== ABI1, Abl interactor 1 in Homo sapiens [Q8IZP0] (entries 1 to 292 of 878) ==

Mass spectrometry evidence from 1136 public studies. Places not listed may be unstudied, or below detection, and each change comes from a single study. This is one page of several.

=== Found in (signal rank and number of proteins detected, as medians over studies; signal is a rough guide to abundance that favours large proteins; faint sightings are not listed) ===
iPSC-derived retinal pigment epithelium [no. 480 of 7600 (1 study)]
motor cortex [no. 460 of 3000 (1 study)]
hippocampus [no. 540 of 4100 (4 studies, 530 to 1100)]
dentate gyrus [no. 590 of 4900 (1 study)]
platelets [no. 480 of 3100 (7 studies, 310 to 580)]
mature monocyte-derived dendritic cells (Homo sapiens with human herpesvirus 2) [no. 560 of 3800 (1 study)]
mature monocyte-derived dendritic cells (Homo sapiens with human herpesvirus 1) [no. 600 of 3800 (1 study)]
monocyte-derived mature dendritic cells (Homo sapiens with Human alphaherpesvirus 1) [no. 640 of 3900 (1 study)]
mature monocyte-derived dendritic cells [no. 640 of 3800 (1 study)]
stratum corneum [no. 630 of 3500 (1 study)]
bronchial epithelial cells [no. 780 of 5500 (1 study)]
bronchial epithelial cells (Homo sapiens with Severe acute respiratory syndrome coronavirus 2) [no. 790 of 5400 (1 study)]
monocyte-derived macrophages [no. 820 of 5700 (7 studies, 600 to 1700)]
bronchial epithelial cells (Homo sapiens with Severe acute respiratory syndrome-related coronavirus) [no. 810 of 5400 (1 study)]
monocyte-derived mature dendritic cells (Homo sapiens with Human alphaherpesvirus 2) [no. 710 of 3900 (1 study)]
monocyte-derived mature dendritic cells [no. 720 of 3900 (1 study)]
blood platelets [no. 510 of 1900 (3 studies, 290 to 610)]
KM12L4a cells [no. 880 of 5600 (1 study)]
intestine [no. 600 of 2600 (1 study)]
chronic lymphocytic leukemia cells [no. 760 of 3800 (3 studies, 610 to 1200)]
substantia nigra [no. 860 of 4800 (3 studies, 840 to 1800)]
ERα-CALUX cells [no. 860 of 4700 (1 study)]
MFM223 and MDA-MB-231 cells [no. 1100 of 6900 (1 study)]
circulating osteoprogenitor cells [no. 720 of 2900 (1 study)]
EGI-1 cells [no. 1000 of 5800 (1 study)]
organotypic epidermis [no. 1100 of 6700 (1 study)]
microglia [no. 1200 of 7200 (1 study)]
temporal cortex [no. 980 of 4800 (2 studies, 920 to 1000)]
skin organoid epidermis [no. 1200 of 7100 (1 study)]
EBC-1 cells [no. 1000 of 5000 (2 studies, 780 to 1200)]
frontal cortex [no. 880 of 3700 (5 studies, 600 to 1600)]
cytotrophoblast progenitor cells [no. 780 of 2900 (1 study)]
THP-1 macrophages [no. 1000 of 4900 (9 studies, middle half 910 to 1500)]
esophagus [no. 860 of 3400 (5 studies, 720 to 1200)]
RCC4 cells [no. 1200 of 6300 (1 study)]
small intestine epithelium [no. 450 of 890 (1 study)]
middle temporal gyrus [no. 860 of 3200 (1 study)]
tumor-associated macrophages [no. 1000 of 4700 (2 studies, 640 to 1400)]
RS4;11 cells [no. 1200 of 5800 (1 study)]
saliva [no. 540 of 1200 (1 study)]
intermediate monocytes [no. 1000 of 4100 (1 study)]
kidney tubules [no. 1100 of 5000 (1 study)]
colon goblet cells [no. 1300 of 6800 (1 study)]
QBI-293 cells [no. 1300 of 7000 (1 study)]
macrophages [no. 950 of 3600 (2 studies, 870 to 1000)]
keratinocytes [no. 1000 of 4100 (6 studies, 680 to 1300)]
peripheral blood mononuclear cells [no. 1200 of 5900 (5 studies, 700 to 1900)]
melanoma tumor [no. 850 of 2700 (1 study)]
amygdala [no. 680 of 1700 (1 study)]
NALM-6 cells [no. 1500 of 8100 (1 study)]
HBEC3-KT cells [no. 1100 of 4600 (1 study)]
high-grade glioma [no. 1100 of 4600 (1 study)]
sensorimotor cortex [no. 960 of 3200 (1 study)]
intestinal organoid monolayers (Homo sapiens with microbial community) [no. 1400 of 6300 (1 study)]
iPSC-derived macrophages [no. 1100 of 4500 (4 studies, 720 to 1400)]
Flp-In T-REx 293 cells [no. 1600 of 8300 (1 study)]
blood neutrophils [no. 1100 of 3800 (9 studies, middle half 820 to 1500)]
KM12SM cells [no. 1400 of 6700 (1 study)]
intrahepatic cholangiocarcinoma cell lines [no. 910 of 2700 (1 study)]
LGG275 astrocytoma cells [no. 1300 of 5300 (1 study)]
BJ-5ta cells [no. 1400 of 6400 (1 study)]
embryoid bodies [no. 1200 of 4700 (1 study)]
cerebral cortex [no. 1300 of 5500 (5 studies, 980 to 1900)]
jejunal enterocytes [no. 1400 of 6200 (1 study)]
SKOV3-IP1 cells [no. 1400 of 6300 (1 study)]
neutrophils [no. 990 of 3000 (4 studies, 430 to 1200)]
epidermis of skin equivalent [no. 1100 of 3700 (1 study)]
KM12C cells [no. 1500 of 6800 (1 study)]
dorsolateral prefrontal cortex [no. 960 of 2800 (1 study)]
cerebellum [no. 1100 of 3700 (5 studies, 600 to 1900)]
osteoblasts [no. 1500 of 7100 (1 study)]
mammary epithelial and breast cancer cell lines [no. 1200 of 4300 (1 study)]
H441 cells [no. 1600 of 7600 (3 studies, 1400 to 2000)]
CD34+ hematopoietic stem/progenitor cells [no. 1500 of 7000 (1 study)]
articular chondrocytes [no. 1600 of 7200 (1 study)]
liver spheroids [no. 1400 of 5900 (1 study)]
brain [no. 1300 of 4700 (5 studies, 750 to 1500)]
transplanted colon organoids [no. 1300 of 4700 (1 study)]
memory T cells [no. 1400 of 5500 (1 study)]
BEAS-2B cells [no. 1400 of 5200 (2 studies, 1100 to 1600)]
VL-17A cells [no. 1500 of 6100 (1 study)]
sputum [no. 890 of 2200 (2 studies, 540 to 1200)]
drain fluid [no. 730 of 1500 (1 study)]
glomeruli [no. 1200 of 3800 (2 studies, 950 to 1400)]
U251 cells [no. 1600 of 6600 (2 studies, 1000 to 2100)]
BLM cells [no. 1700 of 7700 (1 study)]
gingival crevicular fluid (Homo sapiens with microbial community) [no. 950 of 2500 (1 study)]
glioblastoma cells [no. 1600 of 6800 (4 studies, 980 to 4300)]
white matter [no. 1200 of 3600 (3 studies, 650 to 1500)]
MEG-01 cells [no. 1700 of 7300 (2 studies, 1600 to 1700)]
NCI-H1568 cells [no. 1600 of 7200 (1 study)]
lentoid bodies [no. 1800 of 8700 (1 study)]
BT40 cells [no. 1300 of 4600 (1 study)]
MM.1S cells [no. 1500 of 5600 (8 studies, middle half 1300 to 2200)]
HUVEC-CS cells [no. 1500 of 5900 (1 study)]
jejunal mucosa [no. 1600 of 6400 (1 study)]
hTERT RPE-1 cells [no. 1700 of 7100 (3 studies, 1600 to 4000)]
induced hepatocytes [no. 1500 of 5900 (1 study)]
monocytes [no. 1100 of 3000 (3 studies, 670 to 1400)]
A431 cells [no. 1800 of 7900 (3 studies, 1700 to 1800)]
iPSC-derived microglia [no. 1400 of 4800 (4 studies, 920 to 2500)]
hESC-derived organoids [no. 1700 of 7200 (1 study)]
HFF-1 cells (Homo sapiens with Human betaherpesvirus 5) [no. 1400 of 5100 (1 study)]
adrenal gland [no. 1700 of 6900 (2 studies, 1100 to 2200)]
SK-MEL-239 cells [no. 1400 of 4700 (1 study)]
LX-2 cells [no. 1700 of 7300 (2 studies, 1400 to 2100)]
JHOC-5 cells [no. 1700 of 6900 (2 studies, 1600 to 1800)]
intestinal epithelial cell monolayers [no. 1500 of 5500 (1 study)]
naive T cells [no. 1500 of 5400 (1 study)]
gastric cancer cell lines [no. 1800 of 7500 (1 study)]
T-ALL cells [no. 1800 of 7500 (1 study)]
OMM2.5 cells [no. 1200 of 3400 (1 study)]
HEL cells [no. 1500 of 5500 (1 study)]
skin fibroblasts [no. 1300 of 4100 (7 studies, 880 to 1600)]
jejunal enteroids [no. 1700 of 6700 (1 study)]
KURAMOCHI cells [no. 1500 of 5100 (1 study)]
SK-MEL-147 cells [no. 1900 of 8000 (1 study)]
D283 Med cells [no. 2000 of 9600 (1 study)]
iPSC-derived astrocytes (Homo sapiens with JC polyomavirus) [no. 1800 of 7600 (1 study)]
HaCaT cells [no. 1300 of 3900 (7 studies, 770 to 2400)]
femoral artery [no. 1300 of 3600 (1 study)]
U-87 MG cells [no. 1800 of 7400 (3 studies, 1400 to 2000)]
KBM-7 cells [no. 1800 of 7500 (1 study)]
adipose tissue mast cells [no. 1100 of 3000 (1 study)]
cultured adipocytes [no. 1600 of 6000 (1 study)]
melanoma [no. 1800 of 7300 (3 studies, 1600 to 2800)]
RC-K8 cells [no. 1900 of 7800 (1 study)]
Caki-2 cells [no. 1200 of 3300 (1 study)]
dermal fibroblasts [no. 1600 of 5700 (9 studies, middle half 1400 to 1800)]
cartilage chondrocytes [no. 1200 of 3100 (1 study)]
cultured cancer cells [no. 1900 of 8300 (1 study)]
mesenchymal stem cells [no. 1700 of 6300 (3 studies, 1500 to 4000)]
enteroids [no. 1700 of 6300 (1 study)]
ovarian tumor [no. 1800 of 7300 (3 studies, 1400 to 2000)]
HK-2 cells [no. 1500 of 4600 (2 studies, 1000 to 1900)]
myoblasts [no. 1200 of 3400 (1 study)]
Kasumi-1 cells [no. 1600 of 5200 (2 studies, 1200 to 1900)]
CA1 region of hippocampus [no. 1600 of 5300 (1 study)]
myoblasts (Homo sapiens with Zika virus) [no. 1200 of 3300 (1 study)]
stem cell-derived islets [no. 1500 of 4700 (1 study)]
blood outgrowth endothelial cells [no. 2000 of 8300 (1 study)]
premotor cortex [no. 1300 of 3700 (1 study)]
luminal progenitor cells [no. 1700 of 5800 (1 study)]
breast tumor [no. 1400 of 4400 (6 studies, 1100 to 2100)]
IGROV1 cells [no. 1600 of 5200 (1 study)]
liver endothelial cells [no. 2000 of 8400 (1 study)]
leukemic stem/progenitor cells [no. 1900 of 7800 (1 study)]
Flp-In 293 cells [no. 1900 of 7700 (1 study)]
SK-OV-3 cells [no. 1400 of 3900 (5 studies, 410 to 1700)]
NCM460 cells [no. 810 of 1300 (1 study)]
esophageal epithelium [no. 1100 of 2500 (1 study)]
SK-BR-3 cells [no. 1700 of 5600 (3 studies, 710 to 3900)]
JeKo-1 cells [no. 1700 of 5500 (1 study)]
glioblastoma tumor [no. 1200 of 3100 (1 study)]
trophoblast stem cells [no. 1600 of 5200 (2 studies, 1500 to 1700)]
KM12 cells [no. 1700 of 5500 (2 studies, 1200 to 2100)]
synovial fibroblasts [no. 1400 of 4100 (2 studies, 1200 to 1600)]
BT-20 cells [no. 1700 of 6000 (2 studies, 1600 to 1900)]
skin mast cells [no. 1200 of 2900 (1 study)]
MCF10A cells [no. 1800 of 6800 (6 studies, 1300 to 2400)]
pancreatic cancer cells [no. 1900 of 7000 (2 studies, 1600 to 2100)]
hepatic stellate cells [no. 1800 of 6400 (1 study)]
endothelial cells [no. 1500 of 4300 (1 study)]
aortic smooth muscle cells [no. 1600 of 5300 (1 study)]
Ishikawa cells [no. 1700 of 5400 (2 studies, 1500 to 1800)]
MOLT-4 cells [no. 1700 of 5600 (2 studies, 1600 to 1800)]
tonsil [no. 1600 of 5000 (1 study)]
choroid plexus organoids [no. 1800 of 6300 (1 study)]
22Rv1 cells [no. 1700 of 5200 (7 studies, 840 to 3100)]
occipital artery [no. 1500 of 4200 (1 study)]
medulloblastoma tumor [no. 2100 of 8300 (1 study)]
giant cell tumor of bone cells [no. 1900 of 7000 (1 study)]
mobilized peripheral blood CD34+ cells [no. 2100 of 8300 (1 study)]
RKO cells [no. 1700 of 5600 (8 studies, middle half 1500 to 2200)]
cardiac endothelial cells [no. 2100 of 8400 (1 study)]
gingival fibroblasts (Homo sapiens with Human alphaherpesvirus 1) [no. 1700 of 5200 (1 study)]
OPM-2 cells [no. 2100 of 8100 (1 study)]
ME-1 cells [no. 1800 of 5800 (1 study)]
PEO1 cells [no. 1800 of 6300 (1 study)]
coronary artery endothelial cells [no. 1500 of 3900 (2 studies, 1400 to 1500)]
tear fluid [no. 1200 of 2700 (6 studies, 970 to 2100)]
skin tumor [no. 1900 of 6500 (1 study)]
HGEK-16 gingival keratinocytes (Homo sapiens with Aggregatibacter aphrophilus with Aggregatibacter actinomycetemcomitans) [no. 1300 of 3300 (1 study)]
subcutaneous adipose tissue [no. 1500 of 3900 (3 studies, 1400 to 2600)]
Mast97 cells [no. 2200 of 8700 (1 study)]
alveolar type 2 epithelial cells [no. 1200 of 2600 (1 study)]
THP-1 cells (Homo sapiens with Semliki Forest virus) [no. 1700 of 4900 (1 study)]
KGN cells [no. 1500 of 4100 (3 studies, 1200 to 2000)]
HFE145 cells [no. 1200 of 2400 (1 study)]
A431/CCKBR cells [no. 1400 of 3500 (1 study)]
HCT-15 cells [no. 1800 of 5900 (2 studies, 1500 to 2200)]
SK-MEL-2 cells [no. 1900 of 6600 (1 study)]
placental villi (Homo sapiens with Zika virus) [no. 1300 of 3200 (1 study)]
TEX cells [no. 1900 of 6800 (1 study)]
bone marrow mesenchymal stromal cells [no. 1600 of 4800 (2 studies, 1600 to 1700)]
low-grade serous ovarian carcinoma cell lines [no. 1800 of 5500 (1 study)]
KCNR cells [no. 2200 of 8700 (1 study)]
endothelial colony forming cells [no. 2200 of 8300 (1 study)]
teratoma [no. 1400 of 3400 (1 study)]
SW1990 cells [no. 2000 of 7000 (1 study)]
Jurkat cells [no. 1900 of 6200 (15 studies, middle half 1600 to 2700)]
A549-ACE2 cells (Homo sapiens with Severe acute respiratory syndrome-related coronavirus) [no. 1800 of 5700 (1 study)]
glomerulus [no. 1300 of 2900 (2 studies, 1100 to 1500)]
monocyte-derived dendritic cells [no. 1100 of 2100 (1 study)]
NCI-H1975 cells [no. 2100 of 7900 (1 study)]
NCI-H2030 cells [no. 1800 of 5600 (2 studies, 1500 to 2100)]
OVCAR-3 cells [no. 2200 of 8700 (2 studies)]
OCI-Ly1 cells [no. 2100 of 7900 (1 study)]
Ramos cells [no. 1800 of 5500 (4 studies, 1000 to 2000)]
kidney tubular epithelial cells [no. 2300 of 9200 (1 study)]
craniopharyngioma [no. 1500 of 3600 (1 study)]
A549 cells (Homo sapiens with Severe acute respiratory syndrome coronavirus 2) [no. 1600 of 4500 (3 studies, 1400 to 3700)]
aortic endothelial cells [no. 1900 of 6100 (2 studies, 1600 to 2200)]
Patu-T cells [no. 1300 of 2800 (1 study)]
glioma stem cells [no. 2200 of 8500 (2 studies, 2000 to 2500)]
colorectal cancer organoids [no. 1900 of 6200 (3 studies, 1400 to 2600)]
MDA-MB-436 cells [no. 980 of 1600 (1 study)]
A549-hACE2 cells (Homo sapiens with Severe acute respiratory syndrome coronavirus 2) [no. 2000 of 6700 (1 study)]
A549-hACE2 cells [no. 2000 of 6700 (1 study)]
AML cells [no. 1900 of 6000 (3 studies, 750 to 2000)]
AGS cells [no. 1800 of 5300 (3 studies, 1600 to 1800)]
OV81.2 cells [no. 2100 of 7200 (1 study)]
prefrontal cortex [no. 1700 of 5100 (2 studies, 570 to 2900)]
kidney [no. 1400 of 3200 (3 studies, 1100 to 2200)]
Panc 10.05 cells [no. 1800 of 5500 (1 study)]
bone marrow mesenchymal stem cells [no. 1800 of 5500 (2 studies)]
prostate cancer organoids [no. 2100 of 7100 (1 study)]
bone marrow leukemic blasts [no. 1100 of 2200 (1 study)]
olfactory bulb [no. 1400 of 3000 (2 studies, 1100 to 1600)]
MAST109 cells [no. 2300 of 8700 (1 study)]
induced neurons [no. 2100 of 7000 (4 studies, 700 to 2200)]
lung endothelial cells [no. 2300 of 8500 (1 study)]
B cells [no. 1600 of 4400 (2 studies, 1200 to 2000)]
B-ALL cells [no. 1100 of 1800 (1 study)]
induced regulatory T cells [no. 1500 of 3500 (1 study)]
kidney endothelial cells [no. 2300 of 8500 (1 study)]
GAMG cells [no. 2100 of 7000 (2 studies, 2000 to 2200)]
SCC13 cells [no. 1700 of 4400 (1 study)]
iPSC-derived midbrain dopaminergic neurons [no. 2100 of 6800 (2 studies, 2000 to 2100)]
LPS141 cells [no. 2000 of 6600 (1 study)]
SET-2 cells [no. 1900 of 5900 (1 study)]
entorhinal cortex [no. 1700 of 4800 (1 study)]
HEK293A cells [no. 1700 of 4400 (1 study)]
SU-DIPGXIII cells [no. 1300 of 2600 (1 study)]
brain endothelial cells [no. 2300 of 8500 (1 study)]
adipose-derived stem cells [no. 1400 of 3100 (1 study)]
ACHN cells [no. 1500 of 3400 (1 study)]
SW620 cells [no. 2100 of 6700 (4 studies, 1900 to 2300)]
parietal cortex [no. 1500 of 3700 (1 study)]
regulatory T cells [no. 1400 of 3100 (1 study)]
head and neck squamous cell carcinoma tumor [no. 2400 of 9200 (1 study)]
ocular surface [no. 1000 of 1600 (1 study)]
PNT1A cells [no. 1900 of 5300 (1 study)]
NT2-D1 cells [no. 1800 of 4800 (1 study)]
CD34+ bone marrow cells [no. 1600 of 4100 (1 study)]
NCI-H929 cells [no. 2400 of 8500 (1 study)]
U2OS cells [no. 1800 of 5200 (18 studies, middle half 1600 to 2100)]
HGEK-16 gingival keratinocytes (Homo sapiens with Aggregatibacter actinomycetemcomitans) [no. 1500 of 3300 (1 study)]
TT cells [no. 2300 of 8100 (1 study)]
brainstem [no. 1600 of 4000 (1 study)]
oral squamous cell carcinoma [no. 1700 of 4600 (1 study)]
carotid atherosclerotic plaque [no. 1700 of 4400 (1 study)]
NCI-H1650 cells [no. 1500 of 3300 (1 study)]
iPSC-derived myoblasts [no. 2000 of 5700 (1 study)]
rectal cancer [no. 1600 of 4000 (1 study)]
temporal lobe [no. 1600 of 3800 (1 study)]
NUGC-4 cells [no. 1200 of 2300 (1 study)]
A549 cells (Homo sapiens with Influenza B virus) [no. 1900 of 5300 (1 study)]
Purkinje cells [no. 1500 of 3400 (1 study)]
A549 cells [no. 2100 of 6300 (26 studies, middle half 1900 to 2400)]
internal thoracic artery endothelial cells [no. 1400 of 3000 (1 study)]
COR-L24 cells [no. 2400 of 8500 (1 study)]
451Lu cells [no. 1600 of 4000 (1 study)]
perirhinal cortex [no. 1800 of 4900 (1 study)]
OE33 cells [no. 1900 of 5500 (1 study)]
HaCaT cells (Homo sapiens with Human alphaherpesvirus 1) [no. 2000 of 5800 (1 study)]
EA.hy926 cells [no. 2300 of 7900 (2 studies, 2200 to 2400)]
Caki-1 cells [no. 1500 of 3400 (1 study)]
pancreatic islets [no. 1800 of 4700 (3 studies, 1600 to 2500)]
HGEK-16 gingival keratinocytes (Homo sapiens with Aggregatibacter aphrophilus) [no. 1500 of 3300 (1 study)]
HK-2 cells (Homo sapiens with Severe acute respiratory syndrome coronavirus 2) [no. 1700 of 4300 (1 study)]
PANC-1 and stellate cell co-culture [no. 1200 of 2200 (1 study)]
dermal lymphatic endothelial cells [no. 1800 of 4600 (1 study)]
THP-1 cells (Homo sapiens with Mycobacterium marinum) [no. 1400 of 3100 (1 study)]
neural stem cells [no. 2400 of 8400 (2 studies, 1800 to 3000)]
cancer-associated fibroblasts [no. 2200 of 6700 (2 studies, 1700 to 2600)]
1321N1 cells [no. 2700 of 11000 (1 study)]
peripheral blood leukemia cells [no. 2000 of 5600 (3 studies, 1800 to 2800)]
MD55A3 cells [no. 2300 of 7700 (1 study)]
DU145 cells [no. 2100 of 6200 (2 studies, 1800 to 2400)]
CaOV3 cells [no. 1900 of 5000 (1 study)]
EOL-1 cells [no. 2000 of 5900 (1 study)]